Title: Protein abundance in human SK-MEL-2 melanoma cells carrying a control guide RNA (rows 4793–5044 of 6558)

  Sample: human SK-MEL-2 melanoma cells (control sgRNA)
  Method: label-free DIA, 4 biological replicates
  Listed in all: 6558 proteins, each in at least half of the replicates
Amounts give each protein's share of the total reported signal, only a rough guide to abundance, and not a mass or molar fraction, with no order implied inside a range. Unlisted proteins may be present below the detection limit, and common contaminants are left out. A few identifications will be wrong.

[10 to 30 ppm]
{"gene": "ABI2", "protein": "Abl interactor 2"}
{"gene": "ABL2", "protein": "Tyrosine-protein kinase ABL2"}
{"gene": "ABRAXAS1", "protein": "BRCA1-A complex subunit Abraxas 1"}
{"gene": "ACAD11", "protein": "Acyl-CoA dehydrogenase family member 11"}
{"gene": "ACOX3", "protein": "Peroxisomal acyl-coenzyme A oxidase 3"}
{"gene": "ADCY4", "protein": "Adenylate cyclase type 4"}
{"gene": "AKAP13", "protein": "A-kinase anchor protein 13"}
{"gene": "AMBRA1", "protein": "Activating molecule in BECN1-regulated autophagy protein 1"}
{"gene": "AMPH", "protein": "Amphiphysin"}
{"gene": "ANAPC10", "protein": "Anaphase-promoting complex subunit 10"}
{"gene": "ANAPC16", "protein": "Anaphase-promoting complex subunit 16"}
{"gene": "ANKRD39", "protein": "Ankyrin repeat domain-containing protein 39"}
{"gene": "APLP2", "protein": "Amyloid beta precursor like protein 2"}
{"gene": "ARHGAP35", "protein": "Rho GTPase-activating protein 35"}
{"gene": "ARHGEF7", "protein": "Rho guanine nucleotide exchange factor 7"}
{"gene": "ARV1", "protein": "Protein ARV1"}
{"gene": "ASF1B", "protein": "Histone chaperone ASF1B"}
{"gene": "ASRGL1", "protein": "Isoaspartyl peptidase/L-asparaginase"}
{"gene": "ATAT1", "protein": "Alpha-tubulin N-acetyltransferase 1"}
{"gene": "ATG2A", "protein": "Autophagy-related protein 2 homolog A"}
{"gene": "ATG2B", "protein": "Autophagy-related protein 2 homolog B"}
{"gene": "ATG9A", "protein": "Autophagy-related protein 9A"}
{"gene": "ATP6V0D2", "protein": "V-type proton ATPase subunit d 2"}
{"gene": "ATPAF2", "protein": "ATP synthase mitochondrial F1 complex assembly factor 2"}
{"gene": "ATRX", "protein": "Transcriptional regulator ATRX"}
{"gene": "BAIAP2", "protein": "BAR/IMD domain-containing adapter protein 2"}
{"gene": "BAK1", "protein": "Bcl-2 homologous antagonist/killer"}
{"gene": "BAP1", "protein": "Ubiquitin carboxyl-terminal hydrolase BAP1"}
{"gene": "BCL10", "protein": "B-cell lymphoma/leukemia 10"}
{"gene": "BCL2L1", "protein": "Bcl-2-like protein 1"}
{"gene": "BRAP", "protein": "BRCA1-associated protein"}
{"gene": "BRD7", "protein": "Bromodomain-containing protein 7"}
{"gene": "BRI3", "protein": "Membrane protein BRI3"}
{"gene": "C19orf47", "protein": "Uncharacterized protein C19orf47"}
{"gene": "C5orf24", "protein": "UPF0461 protein C5orf24"}
{"gene": "CASP6", "protein": "Caspase-6"}
{"gene": "CDK19", "protein": "Cyclin-dependent kinase 19"}
{"gene": "CDKN2AIPNL", "protein": "CDKN2AIP N-terminal-like protein"}
{"gene": "CEBPB", "protein": "CCAAT/enhancer-binding protein beta"}
{"gene": "CEP97", "protein": "Centrosomal protein of 97 kDa"}
{"gene": "CETN3", "protein": "Centrin-3"}
{"gene": "CHD9/CHD6/CHD8/…", "protein": "Chromodomain-helicase-DNA-binding protein 9"}
{"gene": "CHST11", "protein": "Carbohydrate sulfotransferase 11"}
{"gene": "CIC", "protein": "Protein capicua homolog"}
{"gene": "CLCN3", "protein": "H(+)/Cl(-) exchange transporter 3"}
{"gene": "CLEC11A", "protein": "C-type lectin domain family 11 member A"}
{"gene": "CLK1", "protein": "Dual specificity protein kinase CLK1"}
{"gene": "CLN6", "protein": "Ceroid-lipofuscinosis neuronal protein 6"}
{"gene": "CMC1", "protein": "COX assembly mitochondrial protein homolog"}
{"gene": "COA4", "protein": "Cytochrome c oxidase assembly factor 4 homolog, mitochondrial"}
{"gene": "COMMD3", "protein": "COMM domain-containing protein 3"}
{"gene": "CT55", "protein": "Cancer/testis antigen 55"}
{"gene": "CUEDC2", "protein": "CUE domain-containing protein 2"}
{"gene": "CYB561D2", "protein": "Transmembrane reductase CYB561D2"}
{"gene": "DAB2IP", "protein": "Disabled homolog 2-interacting protein"}
{"gene": "DEGS1", "protein": "Sphingolipid delta(4)-desaturase DES1"}
{"gene": "DNLZ", "protein": "DNL-type zinc finger protein"}
{"gene": "DTL", "protein": "Denticleless protein homolog"}
{"gene": "DTNA", "protein": "Dystrobrevin alpha"}
{"gene": "DYM", "protein": "Dymeclin"}
{"gene": "EAF1", "protein": "ELL-associated factor 1"}
{"gene": "ECSIT", "protein": "Evolutionarily conserved signaling intermediate in Toll pathway, mitochondrial"}
{"gene": "EHD3", "protein": "EH domain-containing protein 3"}
{"gene": "EHHADH", "protein": "Peroxisomal bifunctional enzyme"}
{"gene": "ESS2", "protein": "Splicing factor ESS-2 homolog"}
{"gene": "FAM20B", "protein": "Glycosaminoglycan xylosylkinase"}
{"gene": "FBXO3", "protein": "F-box only protein 3"}
{"gene": "FBXO30", "protein": "F-box only protein 30"}
{"gene": "FBXO38", "protein": "F-box only protein 38"}
{"gene": "FDX2", "protein": "Ferredoxin-2, mitochondrial"}
{"gene": "FN3K", "protein": "Fructosamine-3-kinase"}
{"gene": "FNDC3A", "protein": "Fibronectin type-III domain-containing protein 3A"}
{"gene": "FRMD4A", "protein": "FERM domain-containing protein 4A"}
{"gene": "FRMD5", "protein": "FERM domain-containing protein 5"}
{"gene": "G6PC3", "protein": "Glucose-6-phosphatase 3"}
{"gene": "GAPDHS", "protein": "Glyceraldehyde-3-phosphate dehydrogenase, testis-specific"}
{"gene": "GGPS1", "protein": "Geranylgeranyl pyrophosphate synthase"}
{"gene": "GLRX2", "protein": "Glutaredoxin-2, mitochondrial"}
{"gene": "GM2A", "protein": "Ganglioside GM2 activator"}
{"gene": "GNPTG", "protein": "N-acetylglucosamine-1-phosphotransferase subunit gamma"}
{"gene": "GPAT4", "protein": "Glycerol-3-phosphate acyltransferase 4"}
{"gene": "GPATCH11", "protein": "G patch domain-containing protein 11"}
{"gene": "GSKIP", "protein": "GSK3B-interacting protein"}
{"gene": "HDHD3", "protein": "Haloacid dehalogenase-like hydrolase domain-containing protein 3"}
{"gene": "HIRA", "protein": "Protein HIRA"}
{"gene": "HSD17B7", "protein": "3-keto-steroid reductase/17-beta-hydroxysteroid dehydrogenase 7"}
{"gene": "HYDIN", "protein": "Hydrocephalus-inducing protein homolog"}
{"gene": "IFT25", "protein": "Intraflagellar transport protein 25 homolog"}
{"gene": "IMPA2", "protein": "Inositol monophosphatase 2"}
{"gene": "INPP4A", "protein": "Inositol polyphosphate-4-phosphatase type I A"}
{"gene": "INTS14", "protein": "Integrator complex subunit 14"}
{"gene": "IP6K1", "protein": "Inositol hexakisphosphate kinase 1"}
{"gene": "IPO13", "protein": "Importin-13"}
{"gene": "IREB2", "protein": "Iron-responsive element-binding protein 2"}
{"gene": "ITM2C", "protein": "Integral membrane protein 2C"}
{"gene": "ITPR1", "protein": "Inositol 1,4,5-trisphosphate-gated calcium channel ITPR1"}
{"gene": "ITPRIP", "protein": "Inositol 1,4,5-trisphosphate receptor-interacting protein"}
{"gene": "JUNB", "protein": "Transcription factor JunB"}
{"gene": "KATNA1", "protein": "Katanin p60 ATPase-containing subunit A1"}
{"gene": "KCTD10", "protein": "BTB/POZ domain-containing adapter for CUL3-mediated RhoA degradation protein 3"}
{"gene": "KCTD9", "protein": "BTB/POZ domain-containing protein KCTD9"}
{"gene": "KHDC4", "protein": "KH homology domain-containing protein 4"}
{"gene": "KIAA1217", "protein": "Sickle tail protein homolog"}
{"gene": "KIFAP3", "protein": "Kinesin-associated protein 3"}
{"gene": "L1RE1", "protein": "LINE-1 retrotransposable element ORF1 protein"}
{"gene": "LENG1", "protein": "Leukocyte receptor cluster member 1"}
{"gene": "LGMN", "protein": "Legumain"}
{"gene": "LIMD1", "protein": "LIM domain-containing protein 1"}
{"gene": "LIN54", "protein": "Protein lin-54 homolog"}
{"gene": "LYRM4", "protein": "LYR motif-containing protein 4"}
{"gene": "MAD2L1BP", "protein": "MAD2L1-binding protein"}
{"gene": "MALRD1", "protein": "MAM and LDL-receptor class A domain-containing protein 1"}
{"gene": "MAN1B1", "protein": "Endoplasmic reticulum mannosyl-oligosaccharide 1,2-alpha-mannosidase"}
{"gene": "MAPK8/MAPK9", "protein": "Mitogen-activated protein kinase 8"}
{"gene": "MAPKBP1", "protein": "Mitogen-activated protein kinase-binding protein 1"}
{"gene": "MCUR1", "protein": "Mitochondrial calcium uniporter regulator 1"}
{"gene": "MED24", "protein": "Mediator of RNA polymerase II transcription subunit 24"}
{"gene": "MINK1", "protein": "Misshapen-like kinase 1"}
{"gene": "MIOS", "protein": "GATOR2 complex protein MIOS"}
{"gene": "MLPH", "protein": "Melanophilin"}
{"gene": "MMADHC", "protein": "Cobalamin trafficking protein CblD"}
{"gene": "MMS22L", "protein": "Protein MMS22-like"}
{"gene": "MON1B", "protein": "Vacuolar fusion protein MON1 homolog B"}
{"gene": "MRPL16", "protein": "Large ribosomal subunit protein uL16m"}
{"gene": "MRPL42", "protein": "Large ribosomal subunit protein mL42"}
{"gene": "MTERF4", "protein": "Transcription termination factor 4, mitochondrial"}
{"gene": "MTMR6", "protein": "Phosphatidylinositol-3,5-bisphosphate 3-phosphatase MTMR6"}
{"gene": "MTRR", "protein": "Methionine synthase reductase"}
{"gene": "MZT2B/MZT2A", "protein": "Mitotic-spindle organizing protein 2B"}
{"gene": "NCOA3", "protein": "Nuclear receptor coactivator 3"}
{"gene": "NCOR2", "protein": "Nuclear receptor corepressor 2"}
{"gene": "NDUFA3", "protein": "NADH dehydrogenase [ubiquinone] 1 alpha subcomplex subunit 3"}
{"gene": "NF1", "protein": "Neurofibromin"}
{"gene": "NFIC", "protein": "Nuclear factor 1 C-type"}
{"gene": "NHEJ1", "protein": "Non-homologous end-joining factor 1"}
{"gene": "NKTR", "protein": "NK-tumor recognition protein"}
{"gene": "NOTCH1/NOTCH2", "protein": "Neurogenic locus notch homolog protein 1"}
{"gene": "NTHL1", "protein": "Endonuclease III-like protein 1"}
{"gene": "NUDT15", "protein": "Nucleotide triphosphate diphosphatase NUDT15"}
{"gene": "OMA1", "protein": "Metalloendopeptidase OMA1, mitochondrial"}
{"gene": "PAM", "protein": "Peptidyl-glycine alpha-amidating monooxygenase"}
{"gene": "PARP10", "protein": "Protein mono-ADP-ribosyltransferase PARP10"}
{"gene": "PARP12", "protein": "Protein mono-ADP-ribosyltransferase PARP12"}
{"gene": "PBXIP1", "protein": "Pre-B-cell leukemia transcription factor-interacting protein 1"}
{"gene": "PCIF1", "protein": "mRNA (2'-O-methyladenosine-N(6)-)-methyltransferase"}
{"gene": "PCMTD1", "protein": "Protein-L-isoaspartate O-methyltransferase domain-containing protein 1"}
{"gene": "PCNT", "protein": "Pericentrin"}
{"gene": "PDCL", "protein": "Phosducin-like protein"}
{"gene": "PDE4DIP", "protein": "Myomegalin"}
{"gene": "PDZRN3", "protein": "E3 ubiquitin-protein ligase PDZRN3"}
{"gene": "PEX1", "protein": "Peroxisomal ATPase PEX1"}
{"gene": "PHF10", "protein": "PHD finger protein 10"}
{"gene": "PHF8", "protein": "Histone lysine demethylase PHF8"}
{"gene": "PHIP", "protein": "PH-interacting protein"}
{"gene": "PHRF1", "protein": "PHD and RING finger domain-containing protein 1"}
{"gene": "PIK3CA", "protein": "Phosphatidylinositol 4,5-bisphosphate 3-kinase catalytic subunit alpha isoform"}
{"gene": "PIP4K2B", "protein": "Phosphatidylinositol 5-phosphate 4-kinase type-2 beta"}
{"gene": "PIP4P1", "protein": "Type 1 phosphatidylinositol 4,5-bisphosphate 4-phosphatase"}
{"gene": "PKN1", "protein": "Serine/threonine-protein kinase N1"}
{"gene": "PLCL1", "protein": "Inactive phospholipase C-like protein 1"}
{"gene": "PLSCR4", "protein": "Phospholipid scramblase 4"}
{"gene": "PNISR", "protein": "Arginine/serine-rich protein PNISR"}
{"gene": "PNKD", "protein": "Probable thioesterase PNKD"}
{"gene": "PNP", "protein": "Purine nucleoside phosphorylase"}
{"gene": "POMK", "protein": "Protein O-mannose kinase"}
{"gene": "POP7", "protein": "Ribonuclease P protein subunit p20"}
{"gene": "PPP1R9B", "protein": "Neurabin-2"}
{"gene": "PPP2R2D", "protein": "Serine/threonine-protein phosphatase 2A 55 kDa regulatory subunit B delta isoform"}
{"gene": "PRCC", "protein": "Proline-rich protein PRCC"}
{"gene": "PTPN9", "protein": "Tyrosine-protein phosphatase non-receptor type 9"}
{"gene": "QSER1", "protein": "Glutamine and serine-rich protein 1"}
{"gene": "RAB33B", "protein": "Ras-related protein Rab-33B"}
{"gene": "RALBP1", "protein": "RalA-binding protein 1"}
{"gene": "RFK", "protein": "Riboflavin kinase"}
{"gene": "RNASEH1", "protein": "Ribonuclease H1"}
{"gene": "RNF123", "protein": "E3 ubiquitin-protein ligase RNF123"}
{"gene": "RNF13", "protein": "E3 ubiquitin-protein ligase RNF13"}
{"gene": "RNF213", "protein": "E3 ubiquitin-protein ligase RNF213"}
{"gene": "RP2", "protein": "Protein XRP2"}
{"gene": "RSBN1L", "protein": "Lysine-specific demethylase RSBN1L"}
{"gene": "RSRC2", "protein": "Arginine/serine-rich coiled-coil protein 2"}
{"gene": "RYBP", "protein": "RING1 and YY1-binding protein"}
{"gene": "SAMD9", "protein": "Sterile alpha motif domain-containing protein 9"}
{"gene": "SC5D", "protein": "Lathosterol oxidase"}
{"gene": "SCML2", "protein": "Sex comb on midleg-like protein 2"}
{"gene": "SCRN3", "protein": "Secernin-3"}
{"gene": "SDSL", "protein": "Serine dehydratase-like"}
{"gene": "SEC22A", "protein": "Vesicle-trafficking protein SEC22a"}
{"gene": "SFT2D3", "protein": "Vesicle transport protein SFT2C"}
{"gene": "SIRT1", "protein": "NAD-dependent protein deacetylase sirtuin-1"}
{"gene": "SLC18B1", "protein": "MFS-type transporter SLC18B1"}
{"gene": "SLC25A46", "protein": "Mitochondrial outer membrane protein SLC25A46"}
{"gene": "SLC38A10", "protein": "Solute carrier family 38 member 10"}
{"gene": "SMTN", "protein": "Smoothelin"}
{"gene": "SRSF8", "protein": "Serine/arginine-rich splicing factor 8"}
{"gene": "SSNA1", "protein": "Microtubule nucleation factor SSNA1"}
{"gene": "STIM2", "protein": "Stromal interaction molecule 2"}
{"gene": "STX8", "protein": "Syntaxin-8"}
{"gene": "SURF2", "protein": "Surfeit locus protein 2"}
{"gene": "TAF2", "protein": "Transcription initiation factor TFIID subunit 2"}
{"gene": "TAMM41", "protein": "Phosphatidate cytidylyltransferase, mitochondrial"}
{"gene": "TBX18", "protein": "T-box transcription factor TBX18"}
{"gene": "TDP1", "protein": "Tyrosyl-DNA phosphodiesterase 1"}
{"gene": "TECPR2", "protein": "Tectonin beta-propeller repeat-containing protein 2"}
{"gene": "TENT4B", "protein": "Terminal nucleotidyltransferase 4B"}
{"gene": "TGFBRAP1", "protein": "Transforming growth factor-beta receptor-associated protein 1"}
{"gene": "TICRR", "protein": "Treslin"}
{"gene": "TIMP1", "protein": "Metalloproteinase inhibitor 1"}
{"gene": "TK2", "protein": "Thymidine kinase 2, mitochondrial"}
{"gene": "TMEM126B", "protein": "Complex I assembly factor TMEM126B, mitochondrial"}
{"gene": "TMEM131", "protein": "Transmembrane protein 131"}
{"gene": "TMEM147", "protein": "BOS complex subunit TMEM147"}
{"gene": "TMEM164", "protein": "Transmembrane protein 164"}
{"gene": "TMEM184C", "protein": "Transmembrane protein 184C"}
{"gene": "TMPRSS11D/ARAP2", "protein": "Transmembrane protease serine 11D"}
{"gene": "TMT1B", "protein": "Thiol S-methyltransferase TMT1B"}
{"gene": "TOM1", "protein": "Target of Myb1 membrane trafficking protein"}
{"gene": "TOM1L2", "protein": "TOM1-like protein 2"}
{"gene": "TOP3A", "protein": "DNA topoisomerase 3-alpha"}
{"gene": "TP53BP2/PPP1R13B", "protein": "Apoptosis-stimulating of p53 protein 2"}
{"gene": "TRABD", "protein": "TraB domain-containing protein"}
{"gene": "TRAPPC12", "protein": "Trafficking protein particle complex subunit 12"}
{"gene": "TRAPPC13", "protein": "Trafficking protein particle complex subunit 13"}
{"gene": "TRIOBP", "protein": "TRIO and F-actin-binding protein"}
{"gene": "TRIP10", "protein": "Cdc42-interacting protein 4"}
{"gene": "TRIP6", "protein": "Thyroid receptor-interacting protein 6"}
{"gene": "TSPYL5", "protein": "Testis-specific Y-encoded-like protein 5"}
{"gene": "TSR3", "protein": "18S rRNA aminocarboxypropyltransferase"}
{"gene": "TST", "protein": "Thiosulfate sulfurtransferase"}
{"gene": "TUBGCP3", "protein": "Gamma-tubulin complex component 3"}
{"gene": "TUT1", "protein": "Speckle targeted PIP5K1A-regulated poly(A) polymerase"}
{"gene": "TUT7", "protein": "Terminal uridylyltransferase 7"}
{"gene": "TYW5", "protein": "tRNA wybutosine-synthesizing protein 5"}
{"gene": "UBE2E2", "protein": "Ubiquitin-conjugating enzyme E2 E2"}
{"gene": "UBE2J2", "protein": "Ubiquitin-conjugating enzyme E2 J2"}
{"gene": "UBE2L6", "protein": "Ubiquitin/ISG15-conjugating enzyme E2 L6"}
{"gene": "UBTD2", "protein": "Ubiquitin domain-containing protein 2"}
{"gene": "UGT8", "protein": "2-hydroxyacylsphingosine 1-beta-galactosyltransferase"}
{"gene": "UIMC1", "protein": "BRCA1-A complex subunit RAP80"}
{"gene": "USP34", "protein": "Ubiquitin carboxyl-terminal hydrolase 34"}
{"gene": "VMA22", "protein": "Vacuolar ATPase assembly protein VMA22"}
{"gene": "VPS13A", "protein": "Intermembrane lipid transfer protein VPS13A"}
{"gene": "VPS25", "protein": "Vacuolar protein-sorting-associated protein 25"}
{"gene": "VPS37B", "protein": "Vacuolar protein sorting-associated protein 37B"}
{"gene": "WDR25", "protein": "WD repeat-containing protein 25"}
{"gene": "WDR7", "protein": "WD repeat-containing protein 7"}
{"gene": "WIPF2", "protein": "WAS/WASL-interacting protein family member 2"}
{"gene": "WLS", "protein": "Protein wntless homolog"}
{"gene": "WRAP53", "protein": "Telomerase Cajal body protein 1"}
{"gene": "ZCRB1", "protein": "Zinc finger CCHC-type and RNA-binding motif-containing protein 1"}
{"gene": "ZMYM3", "protein": "Zinc finger MYM-type protein 3"}
{"gene": "ZNF114", "protein": "Zinc finger protein 114"}